Toxoplasma gondii TGGT1_263050 (ribosomal protein RPL13)

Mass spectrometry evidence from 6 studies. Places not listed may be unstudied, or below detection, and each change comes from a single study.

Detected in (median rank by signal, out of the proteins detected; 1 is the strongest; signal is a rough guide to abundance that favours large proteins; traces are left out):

* tachyzoites	no. 130 of 4400 (3 studies, 65 to 550)
* cultured cells	no. 140 of 2600 (1 study)

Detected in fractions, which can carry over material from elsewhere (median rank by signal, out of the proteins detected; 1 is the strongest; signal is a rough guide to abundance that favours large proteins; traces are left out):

* tachyzoites, cytoskeleton	no. 140 of 980 (1 study)

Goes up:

* cultured human cells | Toxoplasma gondii infection vs uninfected | quantified only in infected (n=6)

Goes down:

* Toxoplasma gondii GT1 tachyzoites purified from infected human foreskin fibroblast cultures | iron depletion (deferoxamine) vs control | 1.9x (n=3)